Homo sapiens Large ribosomal subunit protein eL30 (RPL30) (entries 1 to 251 of 1259)

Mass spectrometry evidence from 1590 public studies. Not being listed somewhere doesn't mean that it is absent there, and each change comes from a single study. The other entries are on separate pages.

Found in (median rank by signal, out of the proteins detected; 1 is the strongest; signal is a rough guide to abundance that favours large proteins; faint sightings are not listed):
OV81.2 cells  rank 47 of 7200 (1 study)
KM12C cells  rank 52 of 6800 (1 study)
HEK293A cells  rank 43 of 4400 (1 study)
KM12SM cells  rank 60 of 6700 (1 study)
HEK293 Flp-In cells  rank 79 of 8400 (1 study)
QBI-293 cells  rank 74 of 7000 (1 study)
LUHMES cells  rank 64 of 4700 (2 studies, 34 to 94)
trophectoderm-like cells  rank 89 of 8600 (1 study)
JHOC-5 cells  rank 80 of 6900 (2 studies, 60 to 100)
PEO1 cells  rank 81 of 6300 (1 study)
teratoma  rank 62 of 3400 (1 study)
MD55A3 cells  rank 94 of 7700 (1 study)
LPS141 cells  rank 89 of 6600 (1 study)
CD8+ CAR-T cells  rank 88 of 6400 (1 study)
OV231 cells  rank 94 of 7200 (1 study)
SK-MEL-2 cells  rank 92 of 6600 (1 study)
Flp-In 293 cells  rank 100 of 7700 (1 study)
lymphoma cell lines  rank 110 of 9100 (1 study)
mobilized peripheral blood CD34+ cells  rank 110 of 8300 (1 study)
iPSC-derived midbrain progenitor cells  rank 100 of 6700 (1 study)
SK-MEL-147 cells  rank 110 of 8000 (1 study)
Merkel cell carcinoma xenograft tumor (Homo sapiens with Mus musculus)  rank 130 of 11000 (1 study)
NCI-H660 cells  rank 130 of 9500 (1 study)
ES-2 cells  rank 93 of 4800 (1 study)
microglia  rank 120 of 7200 (1 study)
HMEC-1 cells  rank 81 of 3300 (1 study)
telencephalic organoids  rank 110 of 5900 (1 study)
MFM223 and MDA-MB-231 cells  rank 120 of 6900 (1 study)
pluripotent stem cells  rank 110 of 5600 (1 study)
A375R cells  rank 110 of 5600 (1 study)
adipose-derived stem cells  rank 83 of 3100 (1 study)
IGROV1 cells  rank 110 of 5200 (1 study)
NCI-H23 cells  rank 110 of 5400 (2 studies, 42 to 180)
rectal cancer  rank 98 of 4000 (1 study)
H1299 cells  rank 140 of 7300 (3 studies, 130 to 790)
NIH:OVCAR-3 cells  rank 110 of 4900 (1 study)
leukemic stem/progenitor cells  rank 140 of 7800 (1 study)
SEM cells  rank 150 of 8100 (1 study)
CuFi-5 cells  rank 100 of 3700 (1 study)
LP-1 cells  rank 160 of 8100 (1 study)
BLM cells  rank 150 of 7700 (1 study)
limbal epithelial stem cells  rank 110 of 4100 (1 study)
DU145 cells  rank 140 of 6200 (2 studies, 93 to 190)
NBL-S cells  rank 110 of 3900 (1 study)
SK-N-BE(2)-C cells  rank 130 of 4700 (1 study)
bone marrow mesenchymal progenitor cells  rank 110 of 3500 (1 study)
intestinal organoid monolayers (Homo sapiens with microbial community)  rank 150 of 6300 (1 study)
lung microvascular endothelial cells  rank 130 of 4600 (1 study)
A2780 cells  rank 150 of 6100 (4 studies, 110 to 340)
BE(2)-C cells  rank 140 of 5400 (2 studies, 130 to 150)
PSN1 cells  rank 180 of 8900 (1 study)
IMR-32 cells  rank 110 of 3200 (1 study)
skin organoid epidermis  rank 170 of 7100 (1 study)
blastocyst  rank 150 of 5800 (1 study)
double-positive cells  rank 150 of 5800 (1 study)
HEL cells  rank 150 of 5500 (1 study)
H292 cells  rank 84 of 1700 (1 study)
OPM-2 cells  rank 190 of 8100 (1 study)
OVSAHO cells  rank 150 of 5000 (1 study)
Ewing sarcoma cells  rank 180 of 7300 (1 study)
amniotic fluid cells  rank 120 of 2700 (1 study)
H4 cells  rank 160 of 5100 (1 study)
NLF cells  rank 130 of 3600 (1 study)
iPSC-derived dopaminergic neurons  rank 210 of 8800 (1 study)
Huh7 cells (Homo sapiens with Zika virus)  rank 95 of 1800 (1 study)
KURAMOCHI cells  rank 160 of 5100 (1 study)
SK-MEL-239 cells  rank 160 of 4700 (1 study)
glioma stem cells  rank 200 of 7000 (3 studies, 92 to 210)
neurons  rank 180 of 5800 (1 study)
neural stem cells  rank 210 of 8400 (2 studies, 150 to 270)
VL-17A cells  rank 180 of 6100 (1 study)
cardiac microtissue  rank 140 of 3300 (1 study)
CaOV3 cells  rank 170 of 5000 (1 study)
HBEC3-KT cells  rank 170 of 4600 (1 study)
tear fluid and conjunctival cells  rank 82 of 1100 (1 study)
hematopoietic stem cells  rank 150 of 3500 (1 study)
neural progenitor cells  rank 190 of 5700 (5 studies, 83 to 1100)
NCI-H2030 cells  rank 190 of 5600 (2 studies, 100 to 280)
HAP1 cells  rank 210 of 7000 (12 studies, middle half 150 to 620)
intermediate monocytes  rank 160 of 4100 (1 study)
MOLT-16 cells  rank 150 of 3400 (1 study)
induced pluripotent stem cells  rank 210 of 7000 (20 studies, middle half 140 to 770)
MelJuSo cells  rank 180 of 5000 (2 studies, 39 to 330)
brain microvascular endothelial cells  rank 180 of 4900 (5 studies, 130 to 780)
NCI-H1650 cells  rank 150 of 3300 (1 study)
Huh7 cells (Homo sapiens with Dengue virus)  rank 110 of 1800 (1 study)
LN-18 cells  rank 130 of 2300 (1 study)
iPSC-derived endothelial cells  rank 220 of 6700 (1 study)
H441 cells  rank 240 of 7600 (3 studies, 180 to 360)
astrocytes  rank 180 of 4000 (3 studies, 110 to 820)
iPSC-derived cardiomyocyte differentiation culture  rank 180 of 4400 (1 study)
lung adenocarcinoma cells  rank 210 of 5600 (3 studies, 52 to 260)
AGS cells  rank 200 of 5300 (3 studies, 110 to 230)
HD-MB03 cells  rank 180 of 4300 (2 studies, 120 to 240)
CD4+ CAR-T cells  rank 200 of 5100 (1 study)
imBMEP-A cells  rank 170 of 3500 (1 study)
neuroepithelial stem cells  rank 160 of 3200 (1 study)
LS174T cells  rank 190 of 4700 (2 studies, 140 to 250)
Jurkat cells  rank 200 of 5000 (20 studies, middle half 170 to 410)
HK-2 cells  rank 190 of 4600 (2 studies)
MUTZ-3 cells  rank 180 of 4200 (1 study)
A431 cells  rank 230 of 6200 (4 studies, 110 to 250)
Ramos cells  rank 200 of 4500 (5 studies, 88 to 370)
OCI-AML3 cells  rank 190 of 4300 (3 studies, 150 to 580)
Flp-In T-REx 293 cells  rank 270 of 8300 (1 study)
cholangiocytes  rank 260 of 7500 (1 study)
DAOY cells  rank 230 of 5900 (2 studies, 140 to 320)
SCC-25 cells  rank 170 of 3300 (1 study)
jejunal enteroids  rank 250 of 6700 (1 study)
QH cells  rank 180 of 3500 (1 study)
HEK293 cells  rank 220 of 5400 (51 studies, middle half 140 to 410)
HUVEC-CS cells  rank 240 of 5900 (1 study)
LS180 cells  rank 320 of 11000 (1 study)
BJ-5ta cells  rank 250 of 6400 (1 study)
frontal lobe  rank 170 of 3000 (1 study)
RCC4 cells  rank 250 of 6300 (1 study)
articular chondrocytes  rank 200 of 4000 (2 studies, 170 to 230)
HSC-6 cells  rank 180 of 3200 (1 study)
cytotrophoblast progenitor cells  rank 170 of 2900 (1 study)
urothelial cells (Homo sapiens with BK polyomavirus)  rank 270 of 7500 (1 study)
SK-HEP-1 cells  rank 190 of 3600 (1 study)
differentiated neurons  rank 180 of 3200 (1 study)
HepG2 cells  rank 240 of 5700 (22 studies, middle half 160 to 400)
SK-N-BE(2) cells  rank 260 of 6600 (2 studies, 130 to 390)
143B cells  rank 220 of 4500 (1 study)
OVCAR-3 cells  rank 270 of 7300 (3 studies, 94 to 520)
induced hepatocytes  rank 250 of 5900 (1 study)
liver sinusoidal endothelial cells  rank 270 of 6800 (1 study)
colon cancer cells  rank 250 of 6100 (1 study)
coronary artery endothelial cells  rank 200 of 3900 (4 studies, 150 to 890)
SUP-T1 cells  rank 170 of 2700 (2 studies, 75 to 260)
MCF7 cells  rank 210 of 4200 (37 studies, middle half 180 to 520)
CCRF-CEM cells  rank 200 of 3600 (1 study)
HMC3 cells  rank 300 of 8100 (2 studies, 200 to 400)
1321N1 cells  rank 360 of 11000 (1 study)
urothelial cells  rank 300 of 7500 (1 study)
MNT-1 cells  rank 260 of 5800 (2 studies, 210 to 310)
cardiac endothelial cells  rank 320 of 8400 (1 study)
SW1463 cells  rank 320 of 8600 (1 study)
WM-266-4 cells  rank 170 of 2500 (1 study)
P12-ICHIKAWA cells  rank 200 of 3300 (1 study)
OCI cells  rank 190 of 2900 (1 study)
H9 embryonic stem cells  rank 240 of 4600 (1 study)
LM3 cells  rank 260 of 5300 (1 study)
liver metastasis  rank 300 of 7000 (1 study)
mammary xenograft tumor (Homo sapiens with Mus musculus)  rank 330 of 8100 (1 study)
stratum corneum  rank 220 of 3500 (1 study)
OE33 cells  rank 250 of 4600 (2 studies, 150 to 350)
HEK293T cells  rank 260 of 5100 (48 studies, middle half 160 to 530)
SK-N-SH cells (Homo sapiens with West Nile virus)  rank 210 of 3200 (1 study)
HPNE cells  rank 260 of 4900 (1 study)
PEER cells  rank 220 of 3400 (1 study)
lentoid bodies  rank 350 of 8700 (1 study)
organotypic epidermis  rank 310 of 6700 (1 study)
BEAS-2B cells  rank 190 of 2500 (3 studies, 63 to 200)
NT2-D1 cells  rank 260 of 4800 (1 study)
D283 Med cells  rank 380 of 9600 (1 study)
skin tumor  rank 310 of 6500 (1 study)
brain endothelial cells  rank 360 of 8500 (1 study)
T cells  rank 240 of 3700 (7 studies, 140 to 1500)
brainstem organoids  rank 220 of 3000 (1 study)
SK-N-SH cells (Homo sapiens with Japanese encephalitis virus)  rank 220 of 3200 (1 study)
Huh7 cells (Homo sapiens with Poliovirus)  rank 170 of 1800 (1 study)
PC-3 cells  rank 320 of 6400 (9 studies, middle half 280 to 790)
H226 cells  rank 220 of 3100 (1 study)
cultured cancer cells  rank 360 of 8300 (1 study)
SCaBER cells  rank 290 of 5400 (1 study)
HSB-2 cells  rank 230 of 3300 (1 study)
head and neck squamous cell carcinoma tumor  rank 380 of 9200 (1 study)
SK-N-SH cells  rank 230 of 3300 (1 study)
SU.86.86 cells  rank 360 of 7900 (1 study)
circulating osteoprogenitor cells  rank 220 of 2900 (1 study)
H460 cells  rank 280 of 4800 (2 studies, 240 to 320)
bronchial epithelial cells  rank 250 of 3700 (3 studies, 180 to 1400)
NCI-H292 cells  rank 180 of 2000 (1 study)
HT-29 cells  rank 350 of 7100 (6 studies, 140 to 710)
HL-60 cells  rank 280 of 4600 (6 studies, 72 to 2400)
lymph node  rank 180 of 2000 (1 study)
THP-1 cells (Homo sapiens with Semliki Forest virus)  rank 290 of 4900 (1 study)
tumor pericytes  rank 310 of 5600 (1 study)
cardiac organoids  rank 300 of 5200 (2 studies, 200 to 410)
MV4-11 cells  rank 330 of 6300 (6 studies, 100 to 810)
KMS-34 cells  rank 290 of 4700 (1 study)
naive T cells  rank 310 of 5400 (1 study)
peripheral blood AML blasts  rank 310 of 5500 (1 study)
SW620 cells  rank 300 of 5000 (6 studies, 44 to 620)
SW480 cells  rank 340 of 6500 (9 studies, middle half 290 to 460)
ACHN cells  rank 250 of 3400 (1 study)
Huh7 cells (Homo sapiens with SARS coronavirus)  rank 340 of 6500 (1 study)
HT-1080 cells  rank 300 of 5000 (5 studies, 86 to 410)
HPB-ALL cells  rank 240 of 3200 (1 study)
iPSC-derived midbrain dopaminergic neurons  rank 360 of 6800 (2 studies, 290 to 420)
WM239A cells  rank 370 of 7200 (1 study)
HUVEC  rank 340 of 6300 (6 studies, 200 to 580)
AC16 cells  rank 350 of 6500 (2 studies, 180 to 520)
Ishikawa cells  rank 320 of 5400 (2 studies, 180 to 460)
intracellular in epithelial cells (Pseudomonas aeruginosa with Homo sapiens)  rank 290 of 4200 (1 study)
bone marrow stromal stem cells  rank 270 of 3700 (1 study)
JeKo-1 cells  rank 330 of 5500 (1 study)
peripheral blood leukemia cells  rank 330 of 5600 (3 studies, 310 to 350)
THP-1 cells  rank 310 of 4800 (17 studies, middle half 210 to 690)
MIA PaCa-2 cells  rank 320 of 5100 (13 studies, middle half 170 to 440)
ECRF24 cells  rank 260 of 3300 (1 study)
N/TERT keratinocytes  rank 310 of 4700 (1 study)
SK-MEL-28 cells  rank 370 of 7000 (2 studies, 260 to 480)
LN-229 cells  rank 200 of 2000 (2 studies, 130 to 270)
pancreatic stellate cells  rank 230 of 2600 (2 studies, 160 to 300)
Huh7 cells  rank 360 of 6500 (14 studies, middle half 210 to 750)
CHLA-266 cells  rank 240 of 2700 (1 study)
A549 cells (Homo sapiens with Simian adenovirus Y25 with Severe acute respiratory syndrome coronavirus 2)  rank 360 of 6400 (1 study)
UMRC-2 cells  rank 220 of 2400 (1 study)
hepatic stellate cells  rank 360 of 6400 (1 study)
thoracic aorta  rank 370 of 6800 (1 study)
KARPAS-45 cells  rank 260 of 3400 (1 study)
pancreatic cancer cells  rank 360 of 6300 (3 studies, 220 to 730)
SH-SY5Y cells  rank 380 of 7100 (16 studies, middle half 190 to 560)
gingival fibroblasts (Homo sapiens with Human alphaherpesvirus 1)  rank 330 of 5200 (1 study)
glioblastoma primary cells  rank 260 of 3200 (1 study)
lung endothelial cells  rank 420 of 8500 (1 study)
AsPC-1 cells  rank 290 of 4000 (3 studies, 240 to 340)
2102Ep cells  rank 260 of 3200 (1 study)
melanoma  rank 390 of 7300 (3 studies, 280 to 1100)
liver endothelial cells  rank 420 of 8400 (1 study)
PC-3 and PC-3M cells  rank 240 of 2600 (1 study)
K562 cells  rank 350 of 5900 (24 studies, middle half 140 to 550)
MRC-5 cells (Homo sapiens with Simian adenovirus Y25 with Severe acute respiratory syndrome coronavirus 2)  rank 360 of 5900 (1 study)
aortic smooth muscle cells  rank 340 of 5300 (1 study)
H1688 cells  rank 220 of 2200 (1 study)
H4 neuroglioma cells  rank 280 of 3500 (1 study)
Calu-3 cells (Homo sapiens with Severe acute respiratory syndrome coronavirus 2)  rank 400 of 7400 (4 studies, 170 to 1000)
Huh7 xenograft tumor (Homo sapiens with Mus musculus)  rank 310 of 4400 (1 study)
LNCaP cells  rank 330 of 5000 (8 studies, middle half 170 to 780)
MDA-MB-231 cells  rank 300 of 4100 (40 studies, middle half 210 to 640)
DLD-1 cells  rank 290 of 3800 (9 studies, middle half 220 to 410)
embryonic stem cells  rank 400 of 7100 (6 studies, 150 to 1600)
MOLT-4 cells  rank 350 of 5600 (2 studies, 310 to 400)
dermal fibroblasts  rank 350 of 5300 (10 studies, middle half 240 to 970)
A375 cells  rank 360 of 5600 (16 studies, middle half 240 to 500)
hTERT-BJ-5ta fibroblasts  rank 230 of 2300 (1 study)
SK-N-BE(2) cells (Homo sapiens with Human alphaherpesvirus 3)  rank 360 of 5600 (1 study)
testicular peritubular cells  rank 240 of 2600 (2 studies, 120 to 370)
A549 cells  rank 380 of 6200 (29 studies, middle half 270 to 750)
prostate cancer cells  rank 410 of 7100 (3 studies, 270 to 440)
mesenchymal stem cells  rank 340 of 4800 (4 studies, 98 to 900)
MOLM-13 cells  rank 340 of 4800 (4 studies, 71 to 560)
brain organoids (Homo sapiens with Oropouche virus)  rank 350 of 5200 (1 study)
prostate cancer organoids  rank 410 of 7100 (1 study)
bone marrow  rank 300 of 3800 (2 studies, 240 to 360)
RPTEC/TERT1 cells  rank 280 of 3300 (2 studies, 220 to 350)
memory T cells  rank 360 of 5500 (1 study)
ARPE-19 cells  rank 400 of 6600 (2 studies, 240 to 560)